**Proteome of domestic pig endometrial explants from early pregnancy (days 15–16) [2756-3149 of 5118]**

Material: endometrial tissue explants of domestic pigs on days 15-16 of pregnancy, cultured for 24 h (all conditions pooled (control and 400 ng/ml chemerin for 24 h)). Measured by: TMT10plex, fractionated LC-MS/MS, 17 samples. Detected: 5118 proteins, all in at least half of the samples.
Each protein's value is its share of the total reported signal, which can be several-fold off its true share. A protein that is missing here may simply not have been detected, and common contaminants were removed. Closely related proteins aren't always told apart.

gene_name,accession,protein_name,amount (ppm),detected_in
PELO,F2Z5N9,Protein pelota homolog,46,17/17
PRPF38A,I3LP32,Pre-mRNA-splicing factor 38A,46,9/17
AASDHPPT,F1SV35,4-phosphopantetheinyl transferase,46,17/17
SMIM7,A0A5G2QQ31,Uncharacterized protein,46,17/17
BRCC3,A0A287AFB6,MPN domain-containing protein,46,17/17
LSM14A,R4JU57,Uncharacterized protein,46,17/17
FAM50A,A0A5G2QKU3,Uncharacterized protein,46,17/17
UNC93B1,A0A5G2QE64,Uncharacterized protein,46,17/17
RFTN1,F1RS76,Uncharacterized protein,46,17/17
DNPH1,F1RRM1,2-deoxynucleoside 5-phosphate N-hydrolase 1,46,17/17
ENG,P37176,Endoglin,46,17/17
GAPVD1,A0A5G2RGU3,Uncharacterized protein,46,17/17
GET1,A0A286ZQQ5,Guided entry of tail-anchored proteins factor 1,46,17/17
ZFP36L1,A0A286ZLK6,Uncharacterized protein,46,17/17
PPT1,A0A5G2QB02,Palmitoyl-protein hydrolase 1,46,17/17
SORBS3,F1RMA6,Uncharacterized protein,46,17/17
A0A5G2REG7,A0A5G2REG7,Protein S100,46,17/17
RPRD2,A0A287A4B8,CID domain-containing protein,46,17/17
CBR3,F1SGX4,Carbonyl reductase NADPH 3,46,17/17
EPHB4,A0A287AYF2,Receptor protein-tyrosine kinase,46,17/17
HOGA1,F1S8X9,"4-hydroxy-2-oxoglutarate aldolase, mitochondrial",46,17/17
KCTD10,F1RGB8,BTB/POZ domain-containing adapter for CUL3-mediated RhoA degradation protein 3 isoform 2,46,17/17
THUMPD2,A0A287BF91,THUMP domain-containing protein,46,17/17
ENPP5,A0A287ALD4,Uncharacterized protein,46,17/17
MFN2,F1RF76,Uncharacterized protein,46,17/17
GNG2,A0A5G2QEX0,Guanine nucleotide-binding protein subunit gamma,45,17/17
STK3,A0A287AUI9,Non-specific serine/threonine protein kinase,45,17/17
ADAMTS4,F1S1A7,Peptidase M12B domain-containing protein,45,17/17
MOBKL3,A0A5G2QZR9,"MOB family member 4, phocein",45,17/17
NUP188,A0A287BSG9,Uncharacterized protein,45,17/17
ITGAM,F1RIS5,VWFA domain-containing protein,45,17/17
ITGB6,Q1RPR6,Integrin beta-6,45,17/17
PVR,A0A5K1UL34,Poliovirus receptor,45,17/17
MYO9B,A0A287BJA3,Uncharacterized protein,45,17/17
PSMD10,A0A287ACY7,ANK_REP_REGION domain-containing protein,45,17/17
SIRPA,A0A287AKY3,Ig-like domain-containing protein,45,17/17
DCTN5,A0A286ZK88,Dynactin subunit 5,45,17/17
RBM17,F1RUL1,Splicing factor 45,45,17/17
PPP4C,M3VK32,Serine/threonine-protein phosphatase,45,17/17
ACP1,F1S9H9,Low molecular weight cytosolic acid phosphatase,45,17/17
MRPL24,F1RHJ1,"39S ribosomal protein L24, mitochondrial isoform X1",45,17/17
VPS53,A0A5G2R3Q6,Vacuolar protein sorting-associated protein 53 homolog,45,17/17
APP,P79307,Amyloid-beta precursor protein,45,17/17
TRIM22,F1RLV7,Uncharacterized protein,45,17/17
AP2S1,A0A5G2QYA7,AP complex subunit sigma,45,17/17
PALM3,F1SD58,Uncharacterized protein,45,17/17
ATP5MF,Q95339,"ATP synthase F(0) complex subunit f, mitochondrial",45,17/17
VPS37A,A0A480VRF7,VPS37 C-terminal domain-containing protein,45,17/17
APOD,F1SQX9,Apolipoprotein D,45,17/17
HERC6,I3LVA1,Putative E3 ubiquitin-protein ligase HERC6 isoform 2,45,17/17
KDM5A,A0A5G2QEM4,Uncharacterized protein,45,17/17
FNTB,A0A5G2R7H8,Protein farnesyltransferase subunit beta,45,17/17
SNF8,I3L6X7,Vacuolar-sorting protein SNF8,45,17/17
GATM,P50441,"Glycine amidinotransferase, mitochondrial",45,17/17
PRPS2,K7GL74,Ribose-phosphate diphosphokinase,45,17/17
TTC7A,A0A286ZVC0,Uncharacterized protein,45,17/17
EXOG,F1SJT1,Uncharacterized protein,45,17/17
PTGES2,F1RRY6,Microsomal prostaglandin E synthase 2,45,17/17
A0A5G2R2W7,A0A5G2R2W7,EGF-like domain-containing protein,45,17/17
TOMM40,F1RM44,Uncharacterized protein,45,17/17
SRPK2,A0A287AP93,Protein kinase domain-containing protein,45,17/17
GOLGA7,A0A5G2QGA7,Erf4 domain-containing protein,44,17/17
LAMTOR3,F2Z5B8,Late endosomal/lysosomal adaptor and MAPK and MTOR activator 3,44,17/17
ME2,F1RPN9,Malic enzyme,44,17/17
ATL2,A0A287ASA7,GB1/RHD3-type G domain-containing protein,44,17/17
CETN3,A0A5G2QWN4,Uncharacterized protein,44,17/17
ACOX3,A0A5G2R6F3,Acyl-coenzyme A oxidase,44,17/17
DPF2,A0A287B2V5,Uncharacterized protein,44,17/17
UPTI,I3LQ76,BPTI/Kunitz inhibitor domain-containing protein,44,17/17
CWC27,A0A5G2QPI0,PPIase cyclophilin-type domain-containing protein,44,17/17
CPM,A0A287AW11,Uncharacterized protein,44,17/17
GK,A0A5G2QPU8,Glycerol kinase,44,17/17
CLYBL,A0A287ABH0,"Citramalyl-CoA lyase, mitochondrial isoform X1",44,17/17
WRAP53,A0A480WK86,WD_REPEATS_REGION domain-containing protein,44,17/17
ZFR,I3LCI4,DZF domain-containing protein,44,17/17
ODR4,A0A480EIY3,Protein odr-4 homolog,44,17/17
TRAPPC12,I3L788,TPR_REGION domain-containing protein,44,17/17
DERL1,A0A287BBB9,Derlin,44,17/17
CYBRD1,B2ZPK1,Cytochrome b reductase 1,44,17/17
CIAPIN1,A0A5G2R1Z2,Methyltransf_11 domain-containing protein,44,17/17
SCARA5,F1RJR8,SRCR domain-containing protein,44,17/17
RIN2,I3LR24,Uncharacterized protein,44,17/17
IPO11,A0A5G2QSF9,Importin N-terminal domain-containing protein,44,17/17
CD2BP2,A0A480SNH9,CD2 antigen cytoplasmic tail-binding protein 2,44,17/17
TBC1D2B,I3LTB3,Uncharacterized protein,44,17/17
WDR75,F1RXV9,WD repeat-containing protein 75 isoform 1,44,17/17
USP24,I3LGC6,Ubiquitinyl hydrolase 1,44,17/17
ABCB10,F1RG41,Uncharacterized protein,44,17/17
LOC100514282,A0A286ZJ89,PrdX deacylase domain-containing protein 1,44,17/17
INTS3,F1SFW4,Integrator complex subunit 3,43,17/17
PFDN1,A0A5G2QVG1,Uncharacterized protein,43,17/17
DPP9,A0A480KNR9,Dipeptidyl peptidase 9 isoform X2,43,17/17
ELAPOR1,A0A287A3P6,Uncharacterized protein,43,17/17
WNK2,A0A287BPB0,Non-specific serine/threonine protein kinase,43,17/17
KLC2,A0A287BSM8,Kinesin light chain,43,17/17
ARF6,Q007T5,ADP-ribosylation factor 6,43,17/17
ITGA8,A0A287BER7,Integrin_alpha2 domain-containing protein,43,17/17
ANKS1A,A0A5G2R7I5,Uncharacterized protein,43,17/17
NAA50,A0A287ACR8,N-acetyltransferase domain-containing protein,43,17/17
S100G,P02632,Protein S100-G,43,17/17
HSPA1L,A5A8V7,Heat shock 70 kDa protein 1-like,43,17/17
CFAP36,F1SQK9,Cilia- and flagella-associated protein 36,43,17/17
PFDN5,A0A287A0Y1,Uncharacterized protein,43,17/17
SYNE3,A0A287ABU4,Uncharacterized protein,43,17/17
FHIT,A0A5G2RA77,HIT domain-containing protein,43,17/17
PM20D2,F1S0E1,M20_dimer domain-containing protein,43,17/17
GIGYF1,I3LGB6,GYF domain-containing protein,43,17/17
FGL2,F6Q194,Fibroleukin,43,17/17
DNAJA4,F6PUU1,Uncharacterized protein,43,17/17
INSR,F1SCK8,Tyrosine-protein kinase receptor,43,17/17
KPNA1,C6K7H9,Importin subunit alpha,43,17/17
GEMIN5,A0A286ZWZ7,WD_REPEATS_REGION domain-containing protein,43,17/17
MAPRE2,F1SAJ9,Microtubule-associated protein RP/EB family member 2,43,17/17
LOC396684,F1SCC7,SERPIN domain-containing protein,43,17/17
TMEM268,A0A287B7T5,V-type proton ATPase subunit G,43,17/17
MYO5B,F1RPQ8,Uncharacterized protein,43,17/17
SCAMP3,F1RLJ4,Secretory carrier-associated membrane protein,43,17/17
MED16,F1S6T0,Mediator of RNA polymerase II transcription subunit 16,43,17/17
CD248,K7GPF5,C-type lectin domain-containing protein,43,17/17
RABEPK,F1SKQ3,Rab9 effector protein with kelch motifs isoform X3,43,17/17
KPNA3,A0A5G2R9E6,Importin subunit alpha,43,17/17
CDC42EP4,F1RV35,Cdc42 effector protein 4,42,17/17
GALK2,A0A287BCX7,Uncharacterized protein,42,17/17
TOMM20,A0A5G2QYI5,Uncharacterized protein,42,17/17
AKT1S1,F1RHU2,Uncharacterized protein,42,17/17
NCDN,A0A287BK50,Neurochondrin,42,17/17
RBM5,A0A286ZJY1,Uncharacterized protein,42,17/17
TXNDC9,F1STE6,Thioredoxin domain-containing protein 9,42,17/17
C15H2orf72,F1SMX1,Chromosome 15 C2orf72 homolog,42,17/17
STX18,A0A286ZVN3,Syntaxin-18,42,17/17
MVD,A0A287AB49,Diphosphomevalonate decarboxylase,42,17/17
TACC1,A0A287BJ18,TACC_C domain-containing protein,42,17/17
LRATD2,F1RRR7,Protein FAM84B isoform X2,42,17/17
SDCBP,A0A5G2QXW6,Uncharacterized protein,42,17/17
BPNT1,A0A287A722,Uncharacterized protein,42,17/17
RABAC1,Q52NJ0,Prenylated Rab acceptor protein 1,42,17/17
KIF1A,A0A5G2QUB2,Uncharacterized protein,42,17/17
RPL13A,Q95307,Large ribosomal subunit protein uL13,42,17/17
RRAS2,A0A287A328,Uncharacterized protein,42,17/17
CDR2L,F1RVV7,Uncharacterized protein,42,17/17
PLPBP,F1RX84,Pyridoxal phosphate homeostasis protein,42,17/17
TRADD,A0A287BPE4,Tumor necrosis factor receptor type 1-associated DEATH domain protein,42,17/17
KIFBP,F1SUG6,KIF-binding protein,42,17/17
APIP,A0A5G2QPH4,Methylthioribulose-1-phosphate dehydratase,42,17/17
DST,A0A287BAP9,Uncharacterized protein,42,17/17
ABCB8,I3LMV8,Uncharacterized protein,42,17/17
GSTA4,F1S7C8,Glutathione transferase,42,17/17
VCAN,I3LFP3,Uncharacterized protein,42,17/17
EBNA1BP2,A0A480XE79,Putative rRNA-processing protein EBP2,42,17/17
ARHGAP17,A0A287AG63,Uncharacterized protein,42,17/17
TBC1D9B,A0A287B5J0,Uncharacterized protein,42,17/17
CLMN,F1SAR7,Uncharacterized protein,42,17/17
CHMP6,F1RZY6,Uncharacterized protein,42,17/17
XIAP,A0A287A6L6,RING-type domain-containing protein,42,17/17
LOC100517129,A0A287AP04,HSR domain-containing protein,42,17/17
CCDC102A,I3LHY5,Coiled-coil domain-containing protein 102A isoform X1,41,17/17
C2H19orf25,A0A5G2R4H4,UPF0449 protein C19orf25 isoform X1,41,17/17
PTK2,A0A287BRP4,Non-specific protein-tyrosine kinase,41,17/17
SCCPDH,F1S8P1,Sacchrp_dh_NADP domain-containing protein,41,17/17
CSTF1,A5GFW3,Cleavage stimulation factor subunit 1,41,17/17
FCHO2,A0A287ANV0,F-BAR domain only protein 2,41,17/17
DEF6,F1RZ09,Differentially expressed in FDCP 6 homolog,41,17/17
ATF3,K7GM91,BZIP domain-containing protein,41,17/17
ZDHHC5,A0A287AR08,Palmitoyltransferase,41,17/17
DMD,Q5GN48,Dystrophin,41,17/17
BPNT2,F1RT67,"Golgi-resident adenosine 3',5'-bisphosphate 3'-phosphatase",41,17/17
MROH1,F1RSL4,Uncharacterized protein,41,17/17
TJP3,A0A5G2QWY6,Uncharacterized protein,41,17/17
ODF2,A0A287BGT7,Uncharacterized protein,41,17/17
FXR2,F1ST39,Uncharacterized protein,41,17/17
MTMR9,A0A5G2R4H0,Myotubularin phosphatase domain-containing protein,41,17/17
CHMP4A,A0A286ZN07,Uncharacterized protein,41,17/17
ST14,F1S6D6,Suppressor of tumorigenicity 14 protein homolog,41,17/17
DHX16,Q767K6,Pre-mRNA-splicing factor ATP-dependent RNA helicase DHX16,41,17/17
GGPS1,A0A287ARC4,Geranylgeranyl pyrophosphate synthase,41,17/17
PDPR,A0A287AAG7,Uncharacterized protein,41,17/17
LMF2,F1RXT9,Lipase maturation factor,41,17/17
POGLUT1,A0A287AER2,Protein O-glucosyltransferase 1,41,17/17
PPP1R12B,A0A287B8U9,Protein phosphatase 1 regulatory subunit,41,17/17
ARG2,F1SA26,Arginase,41,17/17
GMPPA,I3LUP1,Mannose-1-phosphate guanylyltransferase regulatory subunit alpha,41,17/17
VPS37C,A0A286ZXK7,VPS37 C-terminal domain-containing protein,41,17/17
TRPM7,F1RYM3,Non-specific serine/threonine protein kinase,41,9/17
DAP,A0A286ZQE9,Uncharacterized protein,41,17/17
RPE,A0A286ZQY9,Ribulose-phosphate 3-epimerase,41,17/17
GFPT2,F1S5Q1,Glutamine--fructose-6-phosphate transaminase (isomerizing),41,17/17
UBQLN4,F1RLP9,Ubiquitin-like domain-containing protein,41,17/17
SLIRP,A0A5G2QQ58,RRM domain-containing protein,41,17/17
HDDC3,F1RMH8,Uncharacterized protein,41,17/17
FERMT3,F1RQ01,PH domain-containing protein,40,17/17
C9H11orf54,F1STK8,Ester hydrolase C11orf54 isoform a,40,17/17
FOLH1,O77564,Glutamate carboxypeptidase 2,40,17/17
FCER1G,Q9XSZ6,High affinity immunoglobulin epsilon receptor subunit gamma,40,17/17
MBNL1,A0A287AT92,Uncharacterized protein,40,17/17
NDUFA5,A0A5G2R584,Complex I subunit B13,40,17/17
UBAP1,A0A5G2RA92,Uncharacterized protein,40,17/17
PBLD,A0A287A077,Uncharacterized protein,40,17/17
MIEN1,F1RX93,Uncharacterized protein,40,17/17
NXN,I3LEF2,Nucleoredoxin,40,17/17
GET4,A0A287AWN6,Uncharacterized protein,40,17/17
IRGQ,A0A5G2RAK1,IRG-type G domain-containing protein,40,17/17
SUOX,F1SPH2,Sulfite oxidase,40,17/17
TMX2,A0A5G2QEH9,Thioredoxin domain-containing protein 14,40,17/17
USE1,A0A5G2RBL3,USE1-like protein,40,17/17
TRIM26,O77666,Tripartite motif-containing protein 26,40,17/17
GUCY1A1,Q4ZHR8,Guanylate cyclase,40,17/17
RPS5,F2Z5E6,40S ribosomal protein S5,40,17/17
PFKM,Q2HYU2,"ATP-dependent 6-phosphofructokinase, muscle type",40,17/17
ABHD12,I3LGA2,2-arachidonoylglycerol hydrolase ABHD12,40,17/17
RAP1GDS1,I3LQI9,Uncharacterized protein,40,17/17
ARHGEF11,A0A5G2RID9,Uncharacterized protein,40,17/17
EMC8,A0A5G2R2S6,MPN domain-containing protein,40,17/17
THOC1,I3LE05,Death domain-containing protein,40,17/17
RPL34,Q29223,Large ribosomal subunit protein eL34,40,17/17
ITGAL,K7GNJ2,VWFA domain-containing protein,40,17/17
PLCB3,F1RQ08,"1-phosphatidylinositol 4,5-bisphosphate phosphodiesterase",40,17/17
ASRGL1,A0A5G2QQ19,Asparaginase-like protein 1,40,17/17
PTPN9,F1SJ71,Tyrosine-protein phosphatase non-receptor type 9,39,17/17
BOLA1,F1SDF8,BolA family member 1,39,17/17
FAM151B,I3LUI5,Protein FAM151B,39,17/17
RNF123,F1SPR6,RING-type domain-containing protein,39,17/17
SNX7,A0A287A2G3,PX domain-containing protein,39,17/17
RALGAPB,I3LRQ6,Rap-GAP domain-containing protein,39,17/17
ARHGAP10,F1RS72,Rho GTPase-activating protein 10,39,17/17
TMED1,A0A287BCX9,GOLD domain-containing protein,39,17/17
DNAJA3,I3LLG4,Uncharacterized protein,39,17/17
PRUNE1,A0A287A2Z1,DHHA2 domain-containing protein,39,17/17
IRF2BP1,F1RM42,Uncharacterized protein,39,17/17
GCA,I3LM99,Uncharacterized protein,39,17/17
MRC1,A0A5G2R0H2,Uncharacterized protein,39,17/17
ARAF,O19004,Serine/threonine-protein kinase A-Raf,39,17/17
MICAL3,F1SHR1,F-actin monooxygenase,39,17/17
BROX,A0A5G2Q777,BRO1 domain- and CAAX motif-containing protein,39,17/17
WDR11,F1S3Z9,Uncharacterized protein,39,17/17
GYG1,A0A286ZUI9,Uncharacterized protein,39,17/17
LOC100127131,F1RYV9,Tubulin alpha chain,39,17/17
FCGRT,E9LK24,Neonatal Fc receptor,39,17/17
TMEM231,F1S455,Transmembrane protein 231,39,17/17
GTF2F2,A0A5G2QPM2,General transcription factor IIF subunit 2,39,17/17
IQSEC1,I3LL44,SEC7 domain-containing protein,39,17/17
BAIAP2L1,F1RFK7,Uncharacterized protein,39,17/17
SUMF2,F1RIU4,Sulfatase-modifying factor 2 isoform b,39,17/17
DRG2,A0A5G2RDZ5,OBG-type G domain-containing protein,39,17/17
TEX10,A0A287AR35,Ipi1_N domain-containing protein,39,17/17
MBLAC1,A0A5G2R1J3,Metallo-beta-lactamase domain-containing protein 1,39,17/17
SIGIRR,I3LD75,Uncharacterized protein,39,17/17
SRGAP3,A0A5G2QWD7,Uncharacterized protein,39,17/17
AGPS,A0A5G2RN87,Alkylglycerone-phosphate synthase,39,17/17
GIPC1,A0A287A864,Uncharacterized protein,39,17/17
ASPG,A0A287A2K4,Asparaginase,39,17/17
LMBRD2,A0A287AVV1,Uncharacterized protein,39,17/17
MTMR12,A0A5G2RDE2,Inactive phosphatidylinositol 3-phosphatase 12,39,17/17
SLC28A3,F1S4H3,Sodium/nucleoside cotransporter,39,17/17
SLC2A13,F1SHN8,MFS domain-containing protein,38,17/17
TTC19,F1SDC9,TPR_REGION domain-containing protein,38,17/17
RAB13,F1RFW5,Uncharacterized protein,38,17/17
KHNYN,F1SGR7,RNase_Zc3h12a domain-containing protein,38,17/17
DENND10,A0A286ZJN7,Protein FAM45A isoform X2,38,17/17
GLT8D1,F1SH98,Glycosyltransferase 8 domain-containing protein 1,38,17/17
PPP1R18,Q767M0,Phostensin,38,17/17
TNS3,A0A287BQG7,Uncharacterized protein,38,17/17
VPS18,F1SSU6,Vacuolar protein sorting-associated protein 18 homolog,38,17/17
SERPINB5,F1SMW3,Serpin B5,38,17/17
PPP4R3B,A0A287AXZ2,SMK-1 domain-containing protein,38,17/17
FMNL3,I3LR14,Uncharacterized protein,38,17/17
SDF2L1,F1RKZ7,Uncharacterized protein,38,17/17
HSBP1,A0A287BMT8,Uncharacterized protein,38,17/17
HMGN4,I3LKV1,Uncharacterized protein,38,17/17
WDR48,A0A287BFD4,USP1-associated factor 1,38,17/17
PLAUR,A0A5G2QH64,Urokinase plasminogen activator surface receptor,38,17/17
UPRT,F1RPJ7,Uncharacterized protein,38,17/17
ABCD1,F1S2A1,Uncharacterized protein,38,17/17
SMARCA2,A0A287BA81,Uncharacterized protein,38,17/17
RTN3,F1RPY3,Reticulon,38,17/17
LOC110257570,A0A287ABA9,TRPM8 channel-associated factor 2 isoform X1,38,17/17
EFR3A,A0A287B5D9,Uncharacterized protein,38,9/17
FHL1,K7GSI9,Uncharacterized protein,38,17/17
LSR,F1RM78,Uncharacterized protein,38,17/17
BTAF1,F1SCA0,Uncharacterized protein,38,17/17
ATP11A,A0A5G2RMR3,Phospholipid-transporting ATPase,38,17/17
MCM4,F1RSE7,DNA helicase,38,17/17
CCZ1,I3L7N6,Uncharacterized protein,38,17/17
PLD3,I3L5D6,Uncharacterized protein,38,17/17
DCHS1,I3LUS1,Uncharacterized protein,38,17/17
NELFB,A0A287BM68,Uncharacterized protein,38,17/17
PEX5,A0A287B2A5,Peroxisomal targeting signal 1 receptor,38,17/17
LOXL2,A0A5G2R482,Lysyl oxidase homolog,38,17/17
DIS3,A0A5G2QQU7,Uncharacterized protein,38,17/17
FARS2,A0A287B0P0,Phenylalanyl-tRNA synthetase,38,17/17
PITRM1,A0A287A0U2,Pitrilysin metalloproteinase 1,38,17/17
NRCAM,A0A287AQB1,Uncharacterized protein,37,17/17
RCOR1,F1SA10,Uncharacterized protein,37,17/17
USP4,A0A480T9G5,Ubiquitin carboxyl-terminal hydrolase,37,17/17
RSAD2,Q9MZU4,S-adenosylmethionine-dependent nucleotide dehydratase RSAD2,37,17/17
EXOC2,A0A286ZZM4,Exocyst complex component 2,37,17/17
BCAP29,A0A5G2QWU4,B-cell receptor-associated protein,37,17/17
SFSWAP,A0A286ZMT4,"Splicing factor, suppressor of white-apricot homolog isoform 2",37,17/17
GLUL,P46410,Glutamine synthetase,37,17/17
EXOSC7,A0A5K1UMB9,Exosome complex component RRP42,37,17/17
ALDH1B1,F1ST54,Aldedh domain-containing protein,37,17/17
PCYOX1L,A0A5G2RDM3,Prenylcys_lyase domain-containing protein,37,17/17
CISD2,F1S108,CDGSH iron-sulfur domain-containing protein 2,37,17/17
AARS2,A0A5G2QS62,Alanine--tRNA ligase,37,17/17
EIF2A,A0A5G2QSX9,Eukaryotic translation initiation factor 2A,37,17/17
COL5A3,F1S3G7,Fibrillar collagen NC1 domain-containing protein,37,17/17
HSD11B1,F1SF47,Corticosteroid 11-beta-dehydrogenase isozyme 1,37,17/17
SRC,F1SEK8,Tyrosine-protein kinase,37,17/17
KLC3,A0A287AZI0,Kinesin light chain,37,17/17
SYNRG,A0A287BG81,EH domain-containing protein,37,17/17
CEP250,I3L568,Uncharacterized protein,37,17/17
ZMAT2,I3LF90,U1-type domain-containing protein,37,17/17
SCYL1,A0A286ZZ23,Protein kinase domain-containing protein,37,17/17
LUC7L,A0A287BF81,Uncharacterized protein,37,17/17
ABCD3,A0A5G2Q7A9,Uncharacterized protein,37,17/17
ACTR10,I3LHK5,Actin-related protein 10,37,17/17
CRACD,A0A287ALS3,DUF4592 domain-containing protein,37,17/17
FES,F1RMJ0,Tyrosine-protein kinase,37,17/17
BRI3BP,A0A287ATJ5,Uncharacterized protein,37,17/17
POLR2D,A0A5G2QG98,RPOL4c domain-containing protein,37,17/17
TIMM21,A0A287BDA0,"TIM21-like protein, mitochondrial",37,17/17
NISCH,F1SIW1,PX domain-containing protein,36,17/17
TCEAL1,F1RYC8,Transcription elongation factor A protein-like 1,36,17/17
GUCY1B1,F1RW97,Guanylate cyclase,36,17/17
GSTZ1,A0A5G2RHC5,Maleylacetoacetate isomerase,36,17/17
GH1,P01248,Somatotropin,36,17/17
TMEM30A,A0A287A5T0,Cell cycle control protein,36,17/17
WBP2,I3LC26,GRAM domain-containing protein,36,17/17
MCCD1,I3L985,Uncharacterized protein,36,17/17
STX12,A0A5G2QFC9,t-SNARE coiled-coil homology domain-containing protein,36,17/17
SNX27,A0A5G2R3E5,Uncharacterized protein,36,17/17
ADPGK,A0A5G2QK01,Uncharacterized protein,36,17/17
POMT1,F1S0W3,Dolichyl-phosphate-mannose--protein mannosyltransferase,36,17/17
MAPKAPK2,F1SEZ4,Non-specific serine/threonine protein kinase,36,17/17
GNG10,A0A5G2R753,Guanine nucleotide-binding protein subunit gamma,36,17/17
UBE2R2,A0A287B207,UBC core domain-containing protein,36,17/17
SHROOM1,A0A287B1G4,Uncharacterized protein,36,17/17
DHRS7B,A0A287A1V9,Dehydrogenase/reductase SDR family member 7B isoform 2,36,17/17
SLC12A7,A0A287BE45,Uncharacterized protein,36,17/17
ANTXR1,A0A287A688,VWFA domain-containing protein,36,17/17
ENPP4,F1RQS0,AP3A hydrolase,36,17/17
ABCD4,A0A287B6A3,Uncharacterized protein,36,17/17
ZC3H6,A0A287AK61,Uncharacterized protein,36,17/17
WLS,A0A5G2RBZ9,Uncharacterized protein,36,17/17
ZNF638,I3L7C4,Uncharacterized protein,36,17/17
MLST8,F1RFA8,G protein beta subunit-like,36,17/17
KIAA1109,F1RQM9,FSA_C domain-containing protein,36,17/17
PACSIN1,A0A287AHG5,Uncharacterized protein,36,17/17
PIK3C2A,I3LLX2,Phosphatidylinositol-4-phosphate 3-kinase,36,17/17
UBE3C,F1SHV8,HECT domain-containing protein,36,17/17
SLC2A3,O62787,"Solute carrier family 2, facilitated glucose transporter member 3",36,17/17
OSBPL9,A0A287A9A0,Oxysterol-binding protein,36,17/17
NFIC/NFI,P21999,Nuclear factor 1 C-type,36,17/17
ADAM17,A0A5G2QLA4,Disintegrin and metalloproteinase domain-containing protein 17,36,17/17
LYPLA2,A0A287BGW6,Abhydrolase_2 domain-containing protein,36,17/17
SELENOM,I3LF57,Sep15_SelM domain-containing protein,36,17/17
EFEMP2,A0A287BIU2,Uncharacterized protein,36,17/17
ZDHHC17,A0A287BPQ8,Palmitoyltransferase,36,17/17
TMEM63B,A0A287AJX9,Uncharacterized protein,36,17/17
RAB9A,F1SRI1,Uncharacterized protein,36,17/17
BLOC1S2,F1S8V1,Uncharacterized protein,36,17/17
PYM1,A0A286ZPX7,Uncharacterized protein,36,17/17
NDEL1,A0A5K1VS15,Nuclear distribution protein nudE-like 1,36,17/17
EXOSC9,F1S1T6,Exosome complex component RRP45,36,17/17
TMEM245,A0A287AGM1,Uncharacterized protein,36,17/17
PUS10,F1SQM1,tRNA pseudouridine(55) synthase,36,17/17
MFN1,M3VH65,Mitochondrial mitofusin 1,36,17/17
DTNB,A0A286ZXY2,Dystrobrevin,35,17/17
CD55,K7GS67,Uncharacterized protein,35,17/17
SPRYD4,I3L9T3,SPRY domain-containing protein 4,35,17/17
ACADSB,F1SED0,Uncharacterized protein,35,17/17
MICU1,A0A287AXE8,Uncharacterized protein,35,17/17
ZC3H4,A0A5G2QQC3,Uncharacterized protein,35,17/17
EMC2,F1S1G1,ER membrane protein complex subunit 2,35,17/17
STAG2,A0A286ZJX5,Cohesin subunit SA-2 isoform b,35,17/17
CNRIP1,F2Z5U6,CB1 cannabinoid receptor-interacting protein 1,35,17/17
APOOL,F1S1Q7,MICOS complex subunit,35,17/17
SDF2,F1RNB1,Stromal cell-derived factor 2,35,17/17
RASIP1,I3LIC8,Uncharacterized protein,35,17/17
HSPA12A,A0A286ZNS1,Uncharacterized protein,35,17/17
SPATS2L,F1SI69,Uncharacterized protein,35,17/17
KIFAP3,A0A5G2QBX2,Uncharacterized protein,35,17/17
SERPINF2,A0A5G2RFF8,SERPIN domain-containing protein,35,17/17
ADGRE5,A0A5G2QP76,Uncharacterized protein,35,17/17
UBXN7,I3LQY9,UBX domain-containing protein,35,17/17
DPY30,F2Z5F7,Protein dpy-30 homolog isoform 1,35,17/17
GNPNAT1,F1SFE4,Glucosamine 6-phosphate N-acetyltransferase,35,17/17
AK7,F1SAQ8,Nucleoside-diphosphate kinase,35,17/17
DAZAP1,F1S6R1,Cold-inducible RNA-binding protein,35,17/17
SMARCC1,A0A5G2QZ94,Uncharacterized protein,35,17/17
TMEM201,A0A286ZM85,Uncharacterized protein,35,17/17
FABP5,F6PVY0,FABP domain-containing protein,35,17/17
CLASP2,A0A287AC13,Uncharacterized protein,35,17/17
EIF4EBP3,A0A287A8Y6,ANK_REP_REGION domain-containing protein,35,17/17
BOD1L1,A0A286ZIL6,Uncharacterized protein,35,17/17